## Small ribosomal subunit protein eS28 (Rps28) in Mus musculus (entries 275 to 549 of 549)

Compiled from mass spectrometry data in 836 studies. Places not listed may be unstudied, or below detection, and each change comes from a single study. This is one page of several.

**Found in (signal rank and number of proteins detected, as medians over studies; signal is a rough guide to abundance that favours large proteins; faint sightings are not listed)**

  1-cell embryo — #840 of 2000 (2 studies, 800 to 880)
  metaphase II oocytes — #770 of 1600 (1 study)
  primary neurons — #1800 of 9200 (1 study)
  spermatocytes — #1600 of 7000 (1 study)
  lung tumor — #1400 of 5000 (2 studies, 1100 to 1600)
  muscle — #1200 of 3500 (1 study)
  lymph node T cells — #1700 of 7000 (1 study)
  heart infarct border zone — #1100 of 2900 (1 study)
  kidney tubules — #1600 of 6100 (2 studies, 1400 to 1700)
  cerebral cortex — #1400 of 4800 (14 studies, middle half 500 to 1800)
  thalamus — #1500 of 5200 (2 studies, 860 to 2100)
  hippocampal graft (Homo sapiens with Mus musculus) — #1800 of 7600 (1 study)
  blood basophils — #1300 of 3700 (1 study)
  late 1-cell embryo — #1500 of 5200 (2 studies, 1300 to 1700)
  sperm — #1400 of 4200 (3 studies, 820 to 2100)
  LLC cells — #1600 of 5500 (1 study)
  nucleus accumbens — #830 of 1500 (1 study)
  ventral mesencephalon — #820 of 1500 (1 study)
  cerebral microvessels — #1000 of 2300 (1 study)
  late 2-cell embryo — #1600 of 5200 (2 studies, 1400 to 1700)
  lung fibroblasts — #1800 of 7100 (1 study)
  4-cell embryo — #990 of 2000 (3 studies, 880 to 1900)
  frontal cortex — #1400 of 4200 (3 studies, 290 to 4100)
  peritoneal mast cells — #1500 of 4700 (1 study)
  medial forebrain bundle — #860 of 1500 (1 study)
  bronchoalveolar lavage fluid — #970 of 1900 (2 studies, 600 to 1300)
  lacrimal gland — #890 of 1500 (1 study)
  flexor digitorum brevis muscle — #950 of 1700 (1 study)
  NSC-34 cells — #1900 of 6300 (1 study)
  caudate putamen — #910 of 1500 (1 study)
  diaphragm — #1900 of 6100 (1 study)
  T-cell blasts — #1600 of 4100 (1 study)
  ear dermis — #1100 of 2000 (1 study)
  glomerular endothelial cells — #1600 of 4000 (1 study)
  dorsal root ganglion macrophages — #1100 of 1900 (1 study)
  peripheral nerve — #1400 of 2900 (1 study)
  back skin dermis — #1100 of 1900 (1 study)
  B cells — #2100 of 6800 (2 studies, 580 to 3700)
  synovial fluid — #1200 of 2000 (1 study)
  2-cell embryo — #1200 of 1800 (2 studies, 910 to 1400)
  cortical astrocytes — #1700 of 3900 (2 studies, 720 to 2600)
  B16-F10 cells — #2300 of 7400 (1 study)
  alveolar type 2 cells — #1700 of 3700 (1 study)
  prefrontal cortex — #2000 of 5100 (3 studies, 1700 to 2300)
  B16 cells — #2100 of 5600 (1 study)
  dentate gyrus — #1700 of 3800 (2 studies, 400 to 3000)
  mixed forebrain culture — #1700 of 3300 (1 study)
  forebrain — #2000 of 4700 (2 studies, 920 to 3100)
  rectus femoris muscle — #1600 of 2700 (1 study)
  neural retina — #2200 of 5300 (1 study)
  mesangial cells — #1800 of 3500 (1 study)
  tendon — #1900 of 3000 (2 studies, 1200 to 2500)
  kidney glomerulus — #3200 of 8800 (1 study)
  olfactory bulb — #2500 of 5200 (2 studies, 410 to 4600)
  colon epithelium (Mus musculus with Citrobacter rodentium) — #2800 of 6300 (1 study)
  MH22a cells — #2900 of 6300 (1 study)
  ventral tegmental area — #2100 of 3200 (1 study)
  lung neutrophils — #2300 of 4000 (2 studies, 2200 to 2400)
  muscle-tendon junction — #2200 of 3400 (1 study)
  liver endothelial cells — #2600 of 4100 (1 study)
  embryo head — #3600 of 7400 (1 study)
  gastric epithelial cells — #2800 of 4400 (1 study)
  liver sinusoidal endothelial cells — #3500 of 6500 (1 study)
  ML-1 cells — #4400 of 7000 (1 study)

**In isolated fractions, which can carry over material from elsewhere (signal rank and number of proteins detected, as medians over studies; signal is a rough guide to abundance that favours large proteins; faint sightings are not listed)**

  stem cells, chromatin — #23 of 4300 (1 study)
  small intestinal epithelial cells, cytosol — #80 of 4900 (1 study)
  bone marrow, cytoplasm — #99 of 7300 (1 study)
  hepatic stellate cells, cytosol — #66 of 3100 (1 study)
  neocortex, polysomes — #58 of 2000 (1 study)
  neocortex, 80S ribosomes — #73 of 2200 (1 study)
  iKras PDAC cells, OOPS organic phase — #84 of 2600 (1 study)
  pancreas, peptide fraction (molecular weight cut-off filtrate) — #43 of 510 (1 study)
  bone marrow neutrophils, neutrophil extracellular traps (Mus musculus with SFTS virus) — #130 of 4200 (1 study)
  pancreatic cancer cell lines, culture medium — #55 of 650 (1 study)
  liver, nuclear extract — #180 of 6500 (1 study)
  B16-F10 cells, protein aggregates — #83 of 1400 (1 study)
  brain microvessels, microvascular fragments — #220 of 9100 (1 study)
  RAW264.7 cells, extracellular vesicles — #73 of 930 (1 study)
  bone marrow neutrophils, neutrophil extracellular traps — #170 of 4600 (1 study)
  mesothelial cells, cytosol — #160 of 4200 (1 study)
  embryonic fibroblasts, culture medium — #130 of 2200 (2 studies, 56 to 200)
  cortical neuron soma, soma — #220 of 5800 (1 study)
  MIN6 cells, culture medium — #94 of 1100 (1 study)
  fibroblasts, culture medium — #130 of 1900 (2 studies, 120 to 150)
  Neuro-2a cells, soluble fraction — #110 of 1300 (1 study)
  embryonic stem cells, acid-extracted histones — #82 of 720 (2 studies, 31 to 130)
  cancer-associated fibroblasts, culture medium — #190 of 3400 (1 study)
  skeletal muscle, insoluble fraction — #140 of 1800 (1 study)
  E0771 LM2 cells, plasma membrane — #190 of 3300 (1 study)
  inferior colliculus, synaptosome-enriched P2 fraction — #230 of 4700 (1 study)
  kidney, nuclear extract — #290 of 7200 (1 study)
  bone marrow, membranes — #340 of 8500 (1 study)
  mesothelial cells, membranes — #280 of 6000 (1 study)
  Matrigel, extracellular matrix — #81 of 460 (1 study)
  brain, extracellular vesicles — #240 of 3700 (1 study)
  pancreas, extracellular matrix-enriched fraction — #140 of 1200 (1 study)
  J774 macrophages, light membranes — #230 of 3100 (1 study)
  cytotoxic T cells, culture medium — #130 of 1000 (1 study)
  forebrain, ribosome-enriched fraction — #85 of 400 (1 study)
  hepatic stellate cells, membranes — #270 of 3900 (1 study)
  MC38 cells, culture medium — #180 of 1800 (1 study)
  primary hepatocytes, culture medium — #240 of 2900 (1 study)
  small intestinal epithelial cells, membranes — #360 of 6400 (1 study)
  embryonic stem cells, mitotic chromosomes — #260 of 3100 (1 study)
  pachytene/diplotene/diakinesis spermatocytes, chromatin — #220 of 2000 (1 study)
  embryonic stem cells, nucleus — #310 of 4200 (3 studies, 160 to 460)
  liver, ribosomes — #81 of 280 (1 study)
  embryonic tissues, ribosomes — #120 of 570 (1 study)
  embryonic stem cells, cytosol — #300 of 3300 (1 study)
  hippocampus, soluble fraction — #200 of 1500 (1 study)
  testis, 80S ribosomes — #200 of 1400 (1 study)
  embryonic stem cells, ribosome-associated proteins — #150 of 730 (1 study)
  embryonic stem cells, ribosome pellet — #160 of 730 (1 study)
  induced regulatory T cells, cell surface — #280 of 2400 (1 study)
  skeletal muscle, soluble fraction — #320 of 3100 (1 study)
  liver, cytoplasm — #470 of 6600 (1 study)
  pancreas, soluble fraction — #380 of 4000 (1 study)
  lung, nuclear extract — #520 of 7400 (1 study)
  MC3T3-E1 cells, matrix vesicles — #270 of 1600 (1 study)
  GT1-7 cells, mitochondria — #410 of 3400 (1 study)
  liver, mitochondria — #320 of 2100 (2 studies, 290 to 360)
  spinal cord, insoluble fraction — #450 of 3800 (1 study)
  brain, pericentric heterochromatin — #390 of 2800 (1 study)
  cortical cultures, culture medium (Mus musculus with Human alphaherpesvirus 1) — #380 of 2600 (1 study)
  Engelbreth-Holm-Swarm sarcoma, extracellular matrix — #310 of 1600 (1 study)
  brown adipocytes, mitochondria — #460 of 3200 (1 study)
  C2C12 cells, cytoplasm — #680 of 6900 (1 study)
  brain, nucleus — #460 of 3100 (1 study)
  brain endothelial cells, culture medium — #380 of 2000 (1 study)
  bone marrow-derived dendritic cells, phagosomes — #410 of 2300 (1 study)
  cortical cultures, culture medium — #440 of 2500 (1 study)
  GT1-7 cells, light organelle pellet — #520 of 3500 (1 study)
  pancreatic cancer cells, culture medium — #480 of 2800 (1 study)
  RAW264.7 cells, phagosomes — #510 of 2800 (1 study)
  cerebral cortex, cytosol — #880 of 8200 (1 study)
  liver, nucleus — #510 of 2800 (1 study)
  astrocytes, culture medium — #580 of 3400 (1 study)
  liver, pericentric heterochromatin — #470 of 2100 (1 study)
  macrophages, ribosomes — #400 of 1400 (1 study)
  liver, membranes — #620 of 3500 (1 study)
  pluripotent stem cells, chromatin — #810 of 5600 (1 study)
  cortical neurons, membranes — #500 of 1900 (1 study)
  retina photoreceptor segments, photoreceptor segments — #630 of 3000 (1 study)
  hippocampus, cytosol — #1000 of 7800 (1 study)
  embryonic fibroblasts, chromatin gradient fraction 4 — #520 of 1900 (1 study)
  adipocytes, extracellular vesicles — #520 of 1800 (1 study)
  9091 pancreatic cancer cells, culture medium — #650 of 2700 (1 study)
  iKras PDAC cells, RNA-bound proteins (OOPS interface) — #580 of 2200 (1 study)
  embryonic fibroblasts, chromatin gradient fraction 2 — #560 of 1900 (1 study)
  gonadal white adipocytes, culture medium — #1100 of 6900 (1 study)
  SCLC cells, extracellular vesicles — #650 of 2300 (1 study)
  embryonic stem cells, chromatin — #900 of 4200 (3 studies, 320 to 1300)
  liver, post-nuclear supernatant — #930 of 3800 (1 study)
  MH-S cells, extracellular vesicles — #1000 of 4300 (1 study)
  brown adipose tissue, mitochondria — #1000 of 4300 (1 study)
  embryonic stem cells, nuclear extract — #910 of 3200 (2 studies, 780 to 1000)
  hippocampus, synaptosomes — #1200 of 5600 (2 studies, 760 to 1700)
  retina, membranes — #1100 of 4200 (1 study)
  C2C12 cells, nucleus — #1300 of 5800 (1 study)
  cerebral cortex, synaptosomes — #2300 of 8100 (1 study)

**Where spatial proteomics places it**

  ribosome — kidney, liver
  nucleus — RAW264.7 cells

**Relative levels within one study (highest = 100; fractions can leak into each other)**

  blastocyst 100, morula 41, metaphase II oocytes 16, germinal vesicle oocytes 15, down to 4-cell embryo 9
  spleen 100, liver 78, kidney 58, cerebellum 45, down to skeletal muscle 35
  thymus 100, spleen 88, lung 10
  blastocyst 100, morula 57, MII oocytes 47, 8-cell embryo 34, down to late 2-cell embryo 23
  liver 100, kidney 53, brain 35
  liver 100, kidney 60, bone marrow 48, large intestine 45, down to brain 22
  dorsal root ganglion 100, paw skin 78, sciatic nerve 40, dorsal spinal cord 38
  fractions of neural stem cells: cytosol 100, whole 30, nucleus 10
  fractions of 4T1 cells: 2800 g pellet 100, large extracellular vesicles 59, small extracellular vesicles 29, blebbisomes 22, down to motile vesicles 2

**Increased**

  conditioned medium of lethally irradiated mouse 3T3-J2 fibroblast feeder cells | low-quality vs standard-quality feeder layer, medium at 6 h | 1.9x (n=3)
  aorta of Ldlr-deficient mice | high-fat diet vs regular chow diet, 6 months | 1.7x (n=4)
  primary B cells from mouse lymph nodes, activated in culture | LPS + IL-4 stimulation vs naive | 2x (n=3)
  primary B cells from mouse lymph nodes | activated vs naive | 4.1x (n=3)
  CD19+ B cells sorted from lymph nodes of adult C57BL/6 mice | LPS and IL-4 (24 h) vs naive | 2.9x (n=3)
  B cells purified from lymph nodes of adult C57BL/6 mice | anti-CD40 (40 h) vs naive | 1.8x (n=3)
  B cells purified from lymph nodes of adult C57BL/6 mice | anti-IgM (40 h) vs naive | 3x (n=3)
  B cells purified from lymph nodes of adult C57BL/6 mice | anti-IgM + anti-CD40 (40 h) vs naive | 2.9x (n=3)
  B cells purified from lymph nodes of adult C57BL/6 mice | anti-IgM + anti-CD40 + IL-4 (40 h) vs naive | 1.8x (n=3)
  blastocysts from C57BL/6J female x PWK/PhJ male mice, cultured in vitro from 8-cell embryos vs full-grown oocytes of C57BL/6J female mice | blastocyst vs full-grown oocyte | 4.8x (n=2)
  naive CD4 T cells sorted from lymph nodes of mice | 24 h anti-CD3/CD28 activation vs resting, wild type | 2.4x (n=3)
  corpus callosum of mice | lysolecithin lesion at 7 dpi vs no injection | 1.7x (n=4)
  mouse E14Tg2a embryonic stem cells | 2iL to serum/LIF for 1 day vs 2iL | 1.5x (n=3)
  mouse CCE embryonic stem cells | wild-type LSD1 rescue vs Lsd1 knockout | 1.5x (n=4)
  mouse CCE embryonic stem cells | catalytic-mutant LSD1 (A540E/K662A) rescue vs Lsd1 knockout | 1.4x (n=4)
  epididymal visceral white adipose tissue of mice | 4 weeks high-fat diet then 4 weeks chow vs 8 weeks regular chow | 1.6x (n=5)
  heart tissue of mice | heterozygous Chchd10 mutant knock-in vs wild type | 1.3x (n=4)
  hearts of mice | AAV wild-type Rbm20 vs PBS, in wild-type mice | 1.3x (n=4)
  immortalized mouse macrophages with CRISPR MARCKS knockout | LPS (6 h) vs untreated, in MARCKS knockout cells | 1.7x (n=3)
  intestinal epithelial cells isolated from the colon of mice | wild-type Citrobacter rodentium infection vs uninfected | 1.4x (n=2)
  kidney of adult mice | unilateral ureteral obstruction vs sham operation | 1.8x (n=5)
  mitochondria isolated from liver of adult C3H/HeJ mice | DEN-induced tumor vs saline-treated liver | 1.7x (n=8)
  mitochondria isolated from liver of adult C3H/HeJ mice | DEN-induced tumor vs nontumor tissue of DEN-treated mice | 2x (n=9)
  liver of C57BL/6N-background mice | Apc/Smad4 intestinal cancer cachexia vs wild-type littermates, females | 1.3x (n=2)
  liver of C57BL/6N-background mice | Apc/Smad4 intestinal cancer cachexia vs wild-type littermates, males | 1.3x (n=2)
  liver of BALB/c nude mice | SEKI melanoma xenograft cachexia vs tumour-free controls, females | 1.4x (n=2)
  liver of mice | with gut microbiota vs germ-free, both fed high oleic safflower oil diet | 1.8x (n=5)
  cultured primary mouse mast cells | IL-4 vs untreated | 3x (n=4)
  cultured primary mouse mast cells | IgE and IL-4 vs untreated | 2.3x (n=4)
  cultured primary mouse mast cells | IgE and IL-33 vs untreated | 3.5x (n=4)
  cultured primary mouse mast cells | IL-4 and IL-33 vs untreated | 6.8x (n=4)
  cultured primary mouse mast cells | IgE, IL-4 and IL-33 vs untreated | 6.3x (n=4)
  SILAC heavy-labelled mouse MIN6 insulinoma cells | obese-mouse adipocyte EVs (ultracentrifugation) vs vehicle | 1.5x (n=4)
  oocyte-like cells (mini-oocytes) induced in culture from mouse embryonic stem cells vs fully grown oocytes collected from ovaries of mice | 4F mini-oocytes (day 21) vs in vivo fully grown oocytes | 2x (n=3)
  mouse oocytes and pre-implantation embryos, zona pellucida removed | morula vs 8-cell embryo | 2.7x (n=2)
  mouse oocytes and preimplantation embryos | morula vs 8-cell embryo | 1.7x (n=3)
  naive CD4+ T cells purified from spleens of mice | 24 h activation with anti-CD3/CD28 vs resting, young mice | 2.1x (n=3)
  mouse NIH-3T3 fibroblasts | valinomycin vs vehicle | 1.8x (n=3)
  sperm from the cauda epididymis of 8-week-old male mice | Tmem232 knockout vs wild type | 1.9x (n=3)
  sorted male germ cells from mouse testis | early diplotene vs late pachytene spermatocytes | 13x (n=3)
  superior mesenteric artery of 14-week-old mice | smooth muscle-specific LRP1 knockout vs wild type | 1.9x (n=4)

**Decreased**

  secreted proteins in concentrated culture supernatant of mouse 9091 pancreatic cancer cells | trametinib plus nintedanib (7 days) vs untreated | 1.5x (n=3)
  adipocyte-derived extracellular vesicles from epididymal white adipose tissue of male C57BL/6J mice, isolated by ultracentrifugation | obese vs lean mice, ultracentrifugation-isolated AdEVs | 2.1x (n=4)
  mouse Ba/F3 cells expressing FLT3-ITD with the insertion in the juxtamembrane domain | quizartinib (24 h) vs untreated | 1.7x (n=4)
  sorted CD45-intermediate B220-intermediate IgM-negative pro- and pre-B cell precursors from bone marrow of mice | leukemia with heterozygous mutant IL7R vs control pro/pre-B cells | 2.2x (n=3)
  sorted CD45-intermediate B220-intermediate IgM-negative pro- and pre-B cell precursors from bone marrow of mice | leukemia with homozygous mutant IL7R vs control pro/pre-B cells | 2.6x (n=3)
  brain of C57BL/6J mice | 4 weeks vs 1 week of age | 1.9x (n=9)
  EpCAM+ colonic epithelial cells sorted from distal colon of C57BL/6 mice | wild-type C. rodentium-attached cells (6 dpi) vs uninfected | 1.9x (n=3)
  EpCAM+ colonic epithelial cells sorted from distal colon of C57BL/6 mice | CRM12 C. rodentium-attached cells (6 dpi) vs uninfected | 1.5x (n=3)
  EpCAM+ colonic epithelial cells sorted from distal colon of C57BL/6 mice | C. rodentium-attached vs non-attached cells, wild-type infection at 6 dpi | 1.7x (n=3)
  EpCAM+ colonic epithelial cells sorted from distal colon of C57BL/6 mice | C. rodentium-attached vs non-attached cells, CRM12 infection at 6 dpi | 1.7x (n=3)
  cultured mouse cells with mutant ZNG1 vs cultured mouse cells with wild-type ZNG1 | ZNG1 mutant vs wild type, both with Beng50 | 2.6x (n=4)
  mouse embryonic fibroblasts and early iPSC colonies during reprogramming with Yamanaka factors | CYLD-deficient vs wild-type, day 3 of reprogramming | 1.9x (n=3)
  mouse embryonic fibroblasts and early iPSC colonies during reprogramming with Yamanaka factors | CYLD-deficient vs wild-type, day 4 of reprogramming | 1.9x (n=3)
  mouse embryonic fibroblasts and early iPSC colonies during reprogramming with Yamanaka factors | day 3 vs day 0 of reprogramming, CYLD-deficient | 1.6x (n=3)
  chromatin purified by SPACE from 46C mouse embryonic stem cells | 2i + LIF medium vs serum + LIF medium | 1.6x (n=2)
  mouse E14 embryonic stem cells cultured without feeders | hypoxia (2% O2, 7 days) vs normoxia (20% O2) | 1.6x (n=2)
  mouse CCE embryonic stem cells | Lsd1 knockout vs wild type | 1.5x (n=4)
  neutrophils differentiated from mouse Hoxb8 cells for 4 days vs mouse Hoxb8 cell-derived progenitors, before differentiation | day 4 neutrophils vs day 0 progenitors, control cells | 3x (n=3)
  kidney of male mice | ischemia-reperfusion injury vs sham, both on control diet | 1.5x (n=3)
  mouse kidney medullary (KM) cells | ethanol vs untreated, in wild-type cells | 2.1x (n=3)
  whole lenses of postnatal day 30 C57BL/6J mice vs whole lenses of postnatal day 1 C57BL/6J mice | postnatal day 30 vs postnatal day 1, wild type | 1.9x (n=3)
  lung tissue of mice | bleomycin vs saline, in Vcan heterozygous mice | 2.4x (n=3)
  matrix vesicles isolated from extracellular matrix of MC3T3-E1 mouse osteoblast cultures | day 21 vs day 7 of osteogenic differentiation | 1.9x (n=3)
  mouse embryonic fibroblast (MEF) cells | osmotic stress (sucrose 450 mosm/L, 24 h) vs control medium, both mock transfected | 1.7x (n=5)
  mouse MH22a hepatoma cells | tirapazamine-resistant subline (kept in 5 µM tirapazamine) vs parental line | 1.4x (n=3)
  serum-free conditioned medium of mouse RAW264.7 macrophage cells | DMXAA (4 h) vs DMSO | 1.6x (n=3)
  back skin of mice | old vs young | 2.8x (n=4)
  spleen of C57BL/6J mice | 4 weeks vs 1 week of age | 1.6x (n=10)

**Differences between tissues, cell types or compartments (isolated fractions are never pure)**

  extracellular vesicles from mouse 4T1 breast cancer cells | MoVes vs small EVs | 12x lower (n=3)
  extracellular vesicles from mouse 4T1 breast cancer cells | MoVes vs large EVs | 33x lower (n=3)
  Mus musculus brain | MDVs vs parental mitochondria, PINK1 knockout | 5.6x higher (n=3)
  Mus musculus | brain capillary fraction vs whole brain lysate | 1.8x higher (n=4)
  Mus musculus | isolated brain endothelial cells vs full brain tissue | 2.2x higher (n=4)
  Mus musculus | GFP-positive interneurons vs GFP-negative cells, both from sham mice | 1.8x higher (n=6)
  Mus musculus | dorsal spinal cord vs dorsal root ganglia | 2.6x lower (n=6)
  FACS-sorted cells from mouse embryonic stem cell-derived gastruloids | GFP-positive vs reporter-negative cells | 1.8x lower (n=3)
  FACS-sorted cells from mouse embryonic stem cell-derived gastruloids | RFP-positive vs reporter-negative cells | 2.8x lower (n=3)
  Mus musculus | kidney vs brain | 1.5x higher (n=2)
  Mus musculus nuclear extract | kidney vs liver, ZT4 | 1.8x lower (n=3)
  Mus musculus nuclear extract | kidney vs liver, ZT7 | 2.7x lower (n=3)
  Mus musculus nuclear extract | kidney vs liver, ZT10 | 4.2x lower (n=3)
  Mus musculus | liver vs kidney | 1.3x higher (n=4)
  Mus musculus | liver vs brain | 2.9x higher (n=2)
  Mus musculus membranes | lung vs liver | 2.2x lower (n=3)
  Mus musculus nuclear extract | lung vs liver, ZT7 | 5.3x lower (n=3)
  Mus musculus nuclear extract | lung vs liver, ZT10 | 4.7x lower (n=3)
  Mus musculus | mesangial cells vs endothelial cells | 1.6x lower (n=5)
  mouse neural stem cells | nucleus vs whole cell input | 3x lower (n=4)
  mouse neural stem cells | nucleus vs cytosol | 10x lower (n=4)
  Mus musculus | sorted mast cells vs total peritoneal exudate cells | 3.2x lower (n=6)
  Mus musculus | pDC vs cDC1 | 1.8x lower (n=4)
  Mus musculus | pDC vs cDC2 | 3.3x higher (n=4)
  Mus musculus | podocytes vs endothelial cells | 1.8x lower (n=5)
  Mus musculus | outer nuclear layer vs photoreceptor segments, in control mice | 3.5x lower (n=6)
  Mus musculus | epithelial cell-enriched fraction vs whole jejunum tissue | 1.5x lower (n=9)
  Mus musculus T-cell blasts | TIS vs parental cell lysate | quantified only in CD4 T cells (n=3)
  Mus musculus T-cell blasts | TIS vs parental cell lysate | 87x lower (n=3)
  Mus musculus T-cell blasts | exosomes vs parental cell lysate | 2.8x lower (n=3)

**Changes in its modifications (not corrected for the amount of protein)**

  S23 phosphorylation (P62858): mouse 3T3-L1 adipocytes differentiated in culture | TNF vs untreated, both insulin-stimulated | 1.6x higher (n=4)
  S23 phosphorylation (P62858): mouse 3T3-L1 adipocytes differentiated in culture | dexamethasone vs untreated, both unstimulated | 1.6x higher (n=4)
  S23 phosphorylation (P62858): mouse Ba/F3 pro-B cells expressing JAK2 | JAK2 V617F vs wild-type JAK2, both untreated | quantified only in V617F untreated (n=4)
  S23 phosphorylation (P62858): ULK1/ULK2 double knockout mouse embryonic fibroblasts | HBSS starvation (1 h) vs fed DMEM, in ULK1-re-expressing cells | 2.7x lower (n=5)
  S41 phosphorylation (P62858): mouse embryonic fibroblast lysate immobilized on beads, on-bead in vitro kinase assay | wild-type ULK1 vs kinase-dead ULK1 | 22x higher (n=3)